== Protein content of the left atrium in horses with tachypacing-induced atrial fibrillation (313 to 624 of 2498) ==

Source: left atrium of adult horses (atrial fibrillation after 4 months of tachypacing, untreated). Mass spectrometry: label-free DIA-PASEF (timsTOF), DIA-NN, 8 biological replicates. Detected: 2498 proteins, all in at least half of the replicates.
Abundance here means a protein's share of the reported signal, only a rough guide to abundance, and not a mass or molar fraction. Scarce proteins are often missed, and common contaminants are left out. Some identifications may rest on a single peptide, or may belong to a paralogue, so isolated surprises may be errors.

EFEMP1 [0.049%]
LOC100060997 [0.049%]
LOC100058290 [0.049%]
PCCB [0.049%]
DUSP3 [0.048%]
ATM [0.048%]
DHRS11 [0.047%]
DYNLL2 [0.047%]
CTSB [0.047%]
PSMB1 [0.047%]
SLC49A3 [0.047%]
GCDH [0.047%]
ADK [0.046%]
APOA2 [0.046%]
DARS1 [0.046%]
ALDH9A1 [0.046%]
VCP [0.046%]
CAVIN2 [0.046%]
CAMK2D [0.045%]
ADHFE1 [0.045%]
YWHAZ [0.045%]
PDHX [0.044%]
AKR1D1 [0.044%]
PHB1 [0.044%]
HSPG2 [0.044%]
PSMA5 [0.044%]
PSMA1 [0.044%]
TSTD3 [0.043%]
ALDH4A1 [0.043%]
YWHAG [0.043%]
ECH1 [0.043%]
DDAH2 [0.043%]
MYL3 [0.043%]
PDLIM5 [0.043%]
NUTF2 [0.043%]
RAN [0.042%]
CDH13 [0.042%]
GALT [0.042%]
IDH3G [0.042%]
SPTAN1 [0.041%]
VPS29 [0.041%]
UROD [0.041%]
NUCB1 [0.041%]
PTGES3 [0.041%]
TTC38 [0.041%]
ME2 [0.041%]
SLC25A11 [0.041%]
HIBADH [0.041%]
CD44 [0.041%]
PURA [0.04%]
AK2 [0.04%]
TF [0.04%]
CMPK1 [0.04%]
CRIP2 [0.04%]
LOC100061787 Carbonyl reductase 1 [0.039%]
S100A4 [0.039%]
FGF1 [0.039%]
RTN3 [0.039%, found in 7 of 8]
GFM1 [0.039%]
UQCRB [0.039%]
ATIC [0.038%]
MLH3 [0.038%]
PSMD6 [0.038%]
PLPBP [0.038%]
P4HB [0.037%]
MACROD1 [0.037%]
DAZAP1 [0.037%]
LYRM7 [0.037%]
SLC25A12 [0.037%]
UBE2I [0.036%]
LTA4H [0.036%]
MCCC1 [0.036%]
HK1 [0.036%]
TTN [0.036%]
TRAP1 [0.036%]
IDH3B [0.036%]
ARHGDIA [0.035%]
CPNE3 [0.035%]
RACK1 [0.035%]
CTSD [0.035%]
LOC100059239 C4a anaphylatoxin [0.035%]
FGB [0.035%]
CLIC4 [0.034%]
LMNA [0.034%]
CFB [0.034%]
LGALS3 [0.034%]
HNRNPDL [0.034%]
VCAN [0.034%]
CTSC [0.033%]
TXNRD1 [0.033%]
TKT [0.033%]
TPP1 [0.033%]
ACADS [0.033%]
LMCD1 [0.033%]
MPI [0.033%]
SEPTIN7 [0.033%]
TPT1 [0.033%]
CLIP2 [0.033%]
ATP5MF [0.033%]
COX7A2 [0.033%]
MMUT [0.033%]
CNDP2 [0.033%]
LPP [0.033%]
RPS21 [0.033%]
CALR [0.033%]
NHLRC2 [0.033%]
NUDT9 [0.032%]
BCAT1 [0.032%]
TUBB [0.032%]
EEF1D [0.032%]
UCHL3 [0.032%]
CMBL [0.032%]
TBCA [0.032%]
DMAC2L [0.032%]
FAHD1 [0.031%]
ALDOC [0.031%]
LOC100055927 [0.031%]
FDX2 [0.031%]
TPPP3 [0.031%]
HSF2 [0.031%]
NES [0.031%]
NID1 [0.031%]
PCCA [0.031%]
FAHD2A [0.031%]
FKBP1A [0.031%]
ETFDH [0.031%]
RPS12 [0.031%]
LAMA2 [0.031%]
ACY1 [0.031%]
PAICS [0.03%]
APRT [0.03%]
LRPPRC [0.03%]
ECI1 [0.03%]
CFH [0.03%]
CFI [0.03%]
LOC100051065 Carboxylic ester hydrolase [0.03%]
CASQ2 [0.03%]
FN3KRP [0.03%]
HSPB3 [0.03%]
OLA1 [0.03%]
PRKAR1A [0.029%]
ANXA1 [0.029%]
MT-ND5 [0.029%, found in 6 of 8]
TUBA4A [0.029%]
EZR [0.029%]
AFM [0.029%]
QDPR [0.029%]
ST13 [0.029%]
MYH11 [0.028%]
CAPN1 [0.028%]
TST [0.028%]
ACYP2 [0.028%]
TOPORS [0.028%, found in 7 of 8]
CRYL1 [0.028%]
COL6A1 [0.028%]
UBA1 [0.028%]
ITIH2 [0.028%]
ITIH1 [0.028%]
HSP90B1 [0.028%]
MTHFD1 [0.028%]
INHCA [0.028%]
SERPINB6 [0.028%]
PTGR3 [0.028%]
NDUFA11 [0.028%, found in 7 of 8]
GLOD4 [0.028%]
PRKAR2B [0.028%]
SERPINF2 [0.027%]
CDC42 [0.027%]
NDUFB9 [0.027%]
EPB41L2 [0.027%]
PPIF [0.027%]
CAPN2 [0.027%]
STBD1 [0.027%]
LAMA4 [0.027%]
BPHL [0.026%]
GDI2 [0.026%]
NASP [0.026%]
NQO1 [0.026%]
IDH1 [0.026%]
APOH [0.026%]
NDUFS5 [0.026%]
HNRNPK [0.026%]
CCT5 [0.026%]
TGFBI [0.026%]
PGRMC2 [0.026%, found in 7 of 8]
RPS20 [0.026%]
AAMDC [0.026%]
ACOT13 [0.026%]
DIABLO [0.025%]
ARPC2 [0.025%]
NUP188 [0.025%]
ELOB [0.025%]
HSD17B8 [0.025%]
HDHD2 [0.025%]
PSMD2 [0.025%]
LANCL1 [0.025%]
PSMD4 [0.024%]
FKBP2 [0.024%]
TARS2 [0.024%]
NSFL1C [0.024%]
CNN1 [0.024%]
PDCD5 [0.024%]
BCAT2 [0.024%]
DDC [0.024%]
SNX2 [0.024%]
PPP1R2 [0.024%]
AARSD1 [0.024%]
UBR5 [0.024%]
TXNDC12 [0.024%]
NIPSNAP3A [0.024%]
NDRG2 [0.024%]
RPS3A [0.024%]
PGAM1 [0.024%]
LOC100146447 [0.023%]
G6PD [0.023%]
TACO1 [0.023%]
CORO1B [0.023%]
MLIP [0.023%]
TPP2 [0.023%]
ITGB1 [0.023%]
CA3 [0.023%]
GDA [0.023%]
ITGA7 [0.023%]
NAXD [0.023%]
LRG1 [0.023%]
SMS [0.023%]
PSMD9 [0.023%]
APEH [0.022%]
VAPA [0.022%]
ISCA2 [0.022%]
AUH [0.022%]
ANXA4 [0.022%]
AFG3L2 [0.022%]
KNG1 [0.022%]
COQ9 [0.022%]
SLMAP [0.022%]
PSMD7 [0.022%]
ACADL [0.022%]
AKAP12 [0.022%]
COX20 [0.022%, found in 7 of 8]
COX7A2L [0.022%]
ADPRS [0.022%]
PHB2 [0.022%]
LOC100051878 [0.021%]
PHKA1 [0.021%]
ALDH1L1 [0.021%]
MAP4 [0.021%]
CLTC [0.021%]
PAFAH1B1 [0.021%]
MIX23 [0.021%]
TRIM65 [0.021%]
ART3 [0.021%]
SPTBN1 [0.021%]
DSTN [0.021%]
CHCHD3 [0.021%]
TNXB [0.021%]
CLIP1 [0.021%]
SMTN [0.021%]
ACSF2 [0.021%]
PDPR [0.021%]
CCT8 [0.021%]
ATP1B1 [0.021%]
CCT7 [0.021%]
DDAH1 [0.021%]
LOC100054601 Xanthine dehydrogenase/oxidase [0.02%]
SRSF7 [0.02%]
CZIB [0.02%]
KPNB1 [0.02%]
MECR [0.02%]
PGP [0.02%]
TMSB10 [0.02%]
GSTM3 [0.02%]
FSCN1 [0.02%]
LXN [0.02%]
FBLN1 [0.02%]
LOC100065392 S-methyl-5'-thioadenosine phosphorylase [0.02%]
COL6A2 [0.02%]
TXNRD2 [0.02%]
NDUFC1 [0.02%, found in 7 of 8]
RTCB [0.02%]
LTBP4 [0.02%]
WDR77 [0.02%]
COA3 [0.02%]
PMPCA [0.02%]
ZBTB49 [0.019%]
SMIM20 [0.019%]
SH3BGRL [0.019%]
CDC37 [0.019%]
TPM1 [0.019%]
GSTZ1 [0.019%]
NUDCD2 [0.019%]
MAPT [0.019%]
SYNM [0.019%]
PGM3 [0.019%]
RFTN1 [0.019%]
EIF4H [0.019%]
SPG11 [0.019%]
MFAP2 [0.019%]
SEPTIN2 [0.019%]
ASRGL1 [0.019%]
NIPSNAP1 [0.019%]
ECHDC3 [0.019%]
EML2 [0.018%]
PALLD [0.018%]
TMED10 [0.018%]
B2M [0.018%]
H2AC10 [0.018%]
OPA1 [0.018%]
LCP1 [0.018%]
GANAB [0.018%]
PHKB [0.018%]
CAPNS1 [0.018%]